== Adenosylhomocysteinase (APZ42_013387), Daphnia magna ==

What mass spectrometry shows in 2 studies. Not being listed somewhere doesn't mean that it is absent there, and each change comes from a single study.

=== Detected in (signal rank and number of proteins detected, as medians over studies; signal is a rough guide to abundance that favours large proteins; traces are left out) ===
  whole organism	no. 90 of 2300 (1 study)
  whole body	no. 170 of 4400 (1 study)
  gut	no. 200 of 5000 (1 study)